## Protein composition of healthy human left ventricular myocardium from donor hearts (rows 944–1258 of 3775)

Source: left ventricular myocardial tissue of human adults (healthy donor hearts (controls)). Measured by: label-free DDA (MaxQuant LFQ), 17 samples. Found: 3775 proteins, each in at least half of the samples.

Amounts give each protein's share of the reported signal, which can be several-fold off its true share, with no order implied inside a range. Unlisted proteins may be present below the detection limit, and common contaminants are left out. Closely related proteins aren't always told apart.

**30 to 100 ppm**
  AAAS – Aladin
  AAMDC – Mth938 domain-containing protein
  AARS1 – Alanine--tRNA ligase, cytoplasmic
  ABCB7 – Iron-sulfur clusters transporter ABCB7, mitochondrial
  ACP1 – Low molecular weight phosphotyrosine protein phosphatase
  ACSL3 – Fatty acid CoA ligase Acsl3
  ACSS3 – Acyl-CoA synthetase short-chain family member 3, mitochondrial
  ACTR1B – Beta-centractin
  ACYP2 – Acylphosphatase-2
  ADIPOQ – Adiponectin
  ADSL – Adenylosuccinate lyase
  AGRN – Agrin
  AGT – Angiotensinogen
  AHSA1 – Activator of 90 kDa heat shock protein ATPase homolog 1
  AHSG – Alpha-2-HS-glycoprotein
  ALDH1B1 – Aldehyde dehydrogenase X, mitochondrial
  AMBP – Protein AMBP
  ANP32A – Acidic leucine-rich nuclear phosphoprotein 32 family member A
  ANXA4 – Annexin A4
  AP2A1 – AP-2 complex subunit alpha-1
  APOA2 – Apolipoprotein A-II
  ARHGDIB – Rho GDP-dissociation inhibitor 2
  ARL8B – ADP-ribosylation factor-like protein 8B
  ARPC2 – Actin-related protein 2/3 complex subunit 2
  ARPC4 – Actin-related protein 2/3 complex subunit 4
  ASPN – Asporin
  ATAD1 – Outer mitochondrial transmembrane helix translocase
  ATP6V1A – V-type proton ATPase catalytic subunit A
  ATPAF1 – ATP synthase mitochondrial F1 complex assembly factor 1
  ATPAF2 – ATP synthase mitochondrial F1 complex assembly factor 2
  AZGP1 – Zinc-alpha-2-glycoprotein
  BANF1 – Barrier-to-autointegration factor
  BCKDHB – 2-oxoisovalerate dehydrogenase subunit beta, mitochondrial
  BCKDK – Branched-chain alpha-ketoacid dehydrogenase kinase
  BTF3L4 – Transcription factor BTF3 homolog 4
  CA1 – Carbonic anhydrase 1
  CA2 – Carbonic anhydrase 2
  CA4 – Carbonic anhydrase 4
  CACNA2D1 – Voltage-dependent calcium channel subunit alpha-2/delta-1
  CAVIN4 – Caveolae-associated protein 4
  CDC37 – Hsp90 co-chaperone Cdc37
  CKAP4 – Cytoskeleton-associated protein 4
  CLGN – Calmegin
  CLIC1 – Chloride intracellular channel protein 1
  CLYBL – Citramalyl-CoA lyase, mitochondrial
  COA3 – Cytochrome c oxidase assembly factor 3 homolog, mitochondrial
  COL14A1 – Collagen alpha-1(XIV) chain
  COL6A6 – Collagen alpha-6(VI) chain
  COPB1 – Coatomer subunit beta
  COPB2 – Coatomer subunit beta'
  COPS2 – COP9 signalosome complex subunit 2
  COPS6 – COP9 signalosome complex subunit 6
  COQ10A – Coenzyme Q-binding protein COQ10 homolog A, mitochondrial
  COX17 – Cytochrome c oxidase copper chaperone
  CPA3 – Mast cell carboxypeptidase A
  CROCC – Rootletin
  CSNK2A1 – Casein kinase II subunit alpha
  CUL5 – Cullin-5
  CUTA – Protein CutA
  CYB5A – Cytochrome b5
  D2HGDH – D-2-hydroxyglutarate dehydrogenase, mitochondrial
  DARS2 – Aspartate--tRNA ligase, mitochondrial
  DDX17 – Probable ATP-dependent RNA helicase DDX17
  DHTKD1 – 2-oxoadipate dehydrogenase complex component E1
  DNAJA3 – DnaJ homolog subfamily A member 3, mitochondrial
  DNAJA4 – DnaJ homolog subfamily A member 4
  DNAJB4 – DnaJ homolog subfamily B member 4
  DYNC1LI1 – Cytoplasmic dynein 1 light intermediate chain 1
  ECHDC1 – Ethylmalonyl-CoA decarboxylase
  ECHDC2 – Enoyl-CoA hydratase domain-containing protein 2, mitochondrial
  ECPAS – Proteasome adapter and scaffold protein ECM29
  EEA1 – Early endosome antigen 1
  EIF1 – Eukaryotic translation initiation factor 1
  EIF2S1 – Eukaryotic translation initiation factor 2 subunit 1
  EIF3B – Eukaryotic translation initiation factor 3 subunit B
  EIF3C/EIF3CL – Eukaryotic translation initiation factor 3 subunit C
  EIF3E – Eukaryotic translation initiation factor 3 subunit E
  EIF3F – Eukaryotic translation initiation factor 3 subunit F
  EIF3L – Eukaryotic translation initiation factor 3 subunit L
  EIF3M – Eukaryotic translation initiation factor 3 subunit M
  EIF4A1 – Eukaryotic initiation factor 4A-I
  EIF4G1 – Eukaryotic translation initiation factor 4 gamma 1
  ELOB – Elongin-B
  EML2 – Echinoderm microtubule-associated protein-like 2
  ENO2 – Gamma-enolase
  EPDR1 – Mammalian ependymin-related protein 1
  EPHX2 – Bifunctional epoxide hydrolase 2
  ERP29 – Endoplasmic reticulum resident protein 29
  ERP44 – Endoplasmic reticulum resident protein 44
  ESYT1 – Extended synaptotagmin-1
  FAHD2A – Oxaloacetate tautomerase FAHD2A, mitochondrial
  FARSA – Phenylalanine--tRNA ligase alpha subunit
  FKBP2 – Peptidyl-prolyl cis-trans isomerase FKBP2
  FKBP3 – Peptidyl-prolyl cis-trans isomerase FKBP3
  FLOT2 – Flotillin-2
  FN3KRP – Ketosamine-3-kinase
  FXN – Frataxin, mitochondrial
  GAA – Lysosomal alpha-glucosidase
  GARS1 – Glycine--tRNA ligase
  GET1-SH3BGR – Guided entry of tail-anchored proteins factor 1
  GET3 – ATPase GET3
  GHITM – Growth hormone-inducible transmembrane protein
  GK/GK3 – Glycerol kinase
  GNA11 – Guanine nucleotide-binding protein subunit alpha-11
  GNPDA1 – Glucosamine-6-phosphate deaminase 1
  GPC1 – Glypican-1
  GPD2 – Glycerol-3-phosphate dehydrogenase, mitochondrial
  H2BC21/H2BC11/H2BC3/… – Histone H2B type 2-E
  HDGF – Hepatoma-derived growth factor
  HDHD2 – Haloacid dehalogenase-like hydrolase domain-containing protein 2
  HDLBP – Vigilin
  HIGD1A – HIG1 domain family member 1A, mitochondrial
  HIGD2A – HIG1 domain family member 2A, mitochondrial
  HMOX2 – Heme oxygenase 2
  HNRNPA3 – Heterogeneous nuclear ribonucleoprotein A3
  HNRNPH3 – Heterogeneous nuclear ribonucleoprotein H3
  HNRNPR – Heterogeneous nuclear ribonucleoprotein R
  HP1BP3 – Heterochromatin protein 1-binding protein 3
  HRG – Histidine-rich glycoprotein
  HSD17B12 – Very-long-chain 3-oxoacyl-CoA reductase
  HSPA2 – Heat shock-related 70 kDa protein 2
  HSPB3 – Heat shock protein beta-3
  HUWE1 – E3 ubiquitin-protein ligase HUWE1
  IAH1 – Isoamyl acetate-hydrolyzing esterase 1 homolog
  IARS1 – Isoleucine--tRNA ligase, cytoplasmic
  IFIT2 – Interferon-induced protein with tetratricopeptide repeats 2
  IGHM – Immunoglobulin heavy constant mu
  ILF2 – Interleukin enhancer-binding factor 2
  ILF3 – Interleukin enhancer-binding factor 3
  IPO7 – Importin-7
  JPH2 – Junctophilin-2
  KANK2 – KN motif and ankyrin repeat domain-containing protein 2
  KNG1 – Kininogen-1
  KPNA4 – Importin subunit alpha-3
  LARS1 – Leucine--tRNA ligase, cytoplasmic
  LASP1 – LIM and SH3 domain protein 1
  LBP – Lipopolysaccharide-binding protein
  LCP1 – Plastin-2
  LIMCH1 – LIM and calponin homology domains-containing protein 1
  LNPEP – Leucyl-cystinyl aminopeptidase
  LPL – Lipoprotein lipase
  LRBA – Lipopolysaccharide-responsive and beige-like anchor protein
  LRG1 – Leucine-rich alpha-2-glycoprotein
  LRP1 – Prolow-density lipoprotein receptor-related protein 1
  LRPAP1 – Alpha-2-macroglobulin receptor-associated protein
  MAP1B – Microtubule-associated protein 1B
  MAP3K20 – Mitogen-activated protein kinase kinase kinase 20
  MAPK1 – Mitogen-activated protein kinase 1
  MAPT – Microtubule-associated protein tau
  MARS1 – Methionine--tRNA ligase, cytoplasmic
  MAT2A – S-adenosylmethionine synthase isoform type-2
  MCAM – Cell surface glycoprotein MUC18
  MCEE – Methylmalonyl-CoA epimerase, mitochondrial
  MECR – Enoyl-[acyl-carrier-protein] reductase, mitochondrial
  MFGE8 – Lactadherin
  MGLL – Monoglyceride lipase
  MIPEP – Mitochondrial intermediate peptidase
  MPV17 – Mitochondrial inner membrane protein Mpv17
  MRPL46 – Large ribosomal subunit protein mL46
  MRPS22 – Small ribosomal subunit protein mS22
  MT-CYB – Cytochrome b
  MTAP – S-methyl-5'-thioadenosine phosphorylase
  MVP – Major vault protein
  MYL6B – Myosin light chain 6B
  MYLK3 – Myosin light chain kinase 3
  MYZAP – Myocardial zonula adherens protein
  NAGK – N-acetyl-D-glucosamine kinase
  NAP1L1 – Nucleosome assembly protein 1-like 1
  NARS1 – Asparagine--tRNA ligase, cytoplasmic
  NDUFAF4 – NADH dehydrogenase [ubiquinone] 1 alpha subcomplex assembly factor 4
  NIT2 – Omega-amidase NIT2
  NKAP – NF-kappa-B-activating protein
  NOL3 – Nucleolar protein 3
  NPLOC4 – Nuclear protein localization protein 4 homolog
  NQO2 – Ribosyldihydronicotinamide dehydrogenase [quinone]
  NSFL1C – NSFL1 cofactor p47
  NUTF2 – Nuclear transport factor 2
  OPLAH – 5-oxoprolinase
  OTUB1 – Ubiquitin thioesterase OTUB1
  PABPC4 – Polyadenylate-binding protein 4
  PAFAH1B1 – Platelet-activating factor acetylhydrolase IB subunit beta
  PAFAH1B2 – Platelet-activating factor acetylhydrolase IB subunit alpha2
  PALM2AKAP2 – PALM2-AKAP2 fusion protein
  PANK4 – 4'-phosphopantetheine phosphatase
  PCBD1 – Pterin-4-alpha-carbinolamine dehydratase
  PCBD2 – Pterin-4-alpha-carbinolamine dehydratase 2
  PCBP2 – Poly(rC)-binding protein 2
  PDE1C – Dual specificity calcium/calmodulin-dependent 3',5'-cyclic nucleotide phosphodiesterase 1C
  PDE3A – cGMP-inhibited 3',5'-cyclic phosphodiesterase 3A
  PDIA4 – Protein disulfide-isomerase A4
  PDK2 – [Pyruvate dehydrogenase (acetyl-transferring)] kinase isozyme 2, mitochondrial
  PDPR – Pyruvate dehydrogenase phosphatase regulatory subunit, mitochondrial
  PFKFB2 – 6-phosphofructo-2-kinase/fructose-2,6-bisphosphatase 2
  PGP – Glycerol-3-phosphate phosphatase
  PGRMC2 – Membrane-associated progesterone receptor component 2
  PHKB – Phosphorylase b kinase regulatory subunit beta
  PLCXD3 – PI-PLC X domain-containing protein 3
  PLG – Plasminogen
  PLIN3 – Perilipin-3
  PPP1R12A – Protein phosphatase 1 regulatory subunit 12A
  PPP1R13L – RelA-associated inhibitor
  PPT1 – Palmitoyl-protein thioesterase 1
  PRKAA2 – 5'-AMP-activated protein kinase catalytic subunit alpha-2
  PRKAG2 – 5'-AMP-activated protein kinase subunit gamma-2
  PSMA4 – Proteasome subunit alpha type-4
  PSMB3 – Proteasome subunit beta type-3
  PSMB5 – Proteasome subunit beta type-5
  PSMB6 – Proteasome subunit beta type-6
  PSMB7 – Proteasome subunit beta type-7
  PSMD12 – 26S proteasome non-ATPase regulatory subunit 12
  PSMD6 – 26S proteasome non-ATPase regulatory subunit 6
  PSMD8 – 26S proteasome non-ATPase regulatory subunit 8
  PTBP1 – Polypyrimidine tract-binding protein 1
  PTCD3 – Small ribosomal subunit protein mS39
  PTGDS – Prostaglandin-H2 D-isomerase
  PTGR1 – Prostaglandin reductase 1
  PTGR3 – Prostaglandin reductase 3
  PTPN11 – Tyrosine-protein phosphatase non-receptor type 11
  PUDP – Pseudouridine-5'-phosphatase
  PURA – Transcriptional activator protein Pur-alpha
  QARS1 – Glutamine--tRNA ligase
  RAB10 – Ras-related protein Rab-10
  RAB14 – Ras-related protein Rab-14
  RAB18 – Ras-related protein Rab-18
  RAB5C – Ras-related protein Rab-5C
  RDH14 – Retinol dehydrogenase 14
  RDX – Radixin
  RHOA – Transforming protein RhoA
  RIDA – 2-iminobutanoate/2-iminopropanoate deaminase
  RMDN1 – Regulator of microtubule dynamics protein 1
  RPL10A – Large ribosomal subunit protein uL1
  RPL12 – Large ribosomal subunit protein uL11
  RPL15 – Large ribosomal subunit protein eL15
  RPL18 – Large ribosomal subunit protein eL18
  RPL19 – Large ribosomal subunit protein eL19
  RPL22 – Large ribosomal subunit protein eL22
  RPL23A – Large ribosomal subunit protein uL23
  RPL24 – Large ribosomal subunit protein eL24
  RPL27 – Large ribosomal subunit protein eL27
  RPL27A – Large ribosomal subunit protein uL15
  RPL3L – Ribosomal protein uL3-like
  RPL5 – Large ribosomal subunit protein uL18
  RPL8 – Large ribosomal subunit protein uL2
  RPS10-NUDT3 – Small ribosomal subunit protein eS10
  RPS12 – Small ribosomal subunit protein eS12
  RPS15A – Small ribosomal subunit protein uS8
  RPS17 – Small ribosomal subunit protein eS17
  RPS20 – Small ribosomal subunit protein uS10
  RPS25 – Small ribosomal subunit protein eS25
  RPS3A – Small ribosomal subunit protein eS1
  RPS6 – Small ribosomal subunit protein eS6
  RTN4IP1 – NAD(P)H oxidoreductase RTN4IP1, mitochondrial
  RUVBL1 – RuvB-like 1
  RUVBL2 – RuvB-like 2
  S100A11 – Protein S100-A11
  S100A4 – Protein S100-A4
  SAR1B – Small COPII coat GTPase SAR1B
  SARS1 – Serine--tRNA ligase, cytoplasmic
  SARS2 – Serine--tRNA ligase, mitochondrial
  SBDS – Ribosome maturation protein SBDS
  SCARB2 – Lysosome membrane protein 2
  SCO1 – Protein SCO1 homolog, mitochondrial
  SDCBP – Syntenin-1
  SEC22B – Vesicle-trafficking protein SEC22b
  SEC24D – Protein transport protein Sec24D
  SEPTIN7 – Septin-7
  SEPTIN9 – Septin-9
  SERPINF1 – Pigment epithelium-derived factor
  SERPINF2 – Alpha-2-antiplasmin
  SERPING1 – Plasma protease C1 inhibitor
  SET – Protein SET
  SIRT5 – NAD-dependent protein deacylase sirtuin-5, mitochondrial
  SLC27A1 – Long-chain fatty acid transport protein 1
  SLC2A4 – Solute carrier family 2, facilitated glucose transporter member 4
  SLIRP – SRA stem-loop-interacting RNA-binding protein, mitochondrial
  SPATA20 – Spermatogenesis-associated protein 20
  SPEG – Striated muscle preferentially expressed protein kinase
  SPRYD4 – SPRY domain-containing protein 4
  SQOR – Sulfide:quinone oxidoreductase, mitochondrial
  SRI – Sorcin
  STRAP – Serine-threonine kinase receptor-associated protein
  STX7 – Syntaxin-7
  SURF4 – Surfeit locus protein 4
  SYNCRIP – Heterogeneous nuclear ribonucleoprotein Q
  TANGO2 – Transport and Golgi organization protein 2 homolog
  TAX1BP3 – Tax1-binding protein 3
  TFG – Protein TFG
  TIMM21 – Mitochondrial import inner membrane translocase subunit Tim21
  TIMM50 – Mitochondrial import inner membrane translocase subunit TIM50
  TJP1 – Tight junction protein 1
  TMED10 – Transmembrane emp24 domain-containing protein 10
  TMEM126A – Transmembrane protein 126A
  TMEM14C – Transmembrane protein 14C
  TMEM43 – Transmembrane protein 43
  TMEM65 – Transmembrane protein 65
  TMLHE – Trimethyllysine dioxygenase, mitochondrial
  TMSB4X – Thymosin beta-4
  TMX4 – Thioredoxin-related transmembrane protein 4
  TOM1 – Target of Myb1 membrane trafficking protein
  TOM1L2 – TOM1-like protein 2
  TOMM22 – Mitochondrial import receptor subunit TOM22 homolog
  TOMM40 – Mitochondrial import receptor subunit TOM40 homolog
  TPD52L2 – Tumor protein D54
  TWF2 – Twinfilin-2
  TXNL1 – Thioredoxin-like protein 1
  UFM1 – Ubiquitin-fold modifier 1
  USP14 – Ubiquitin carboxyl-terminal hydrolase 14
  VARS1 – Valine--tRNA ligase
  VBP1 – Prefoldin subunit 3
  VCAN – Versican core protein
  VWF – von Willebrand factor
  XPNPEP1 – Xaa-Pro aminopeptidase 1
  XPO1 – Exportin-1
  YBX3 – Y-box-binding protein 3
  YWHAH – 14-3-3 protein eta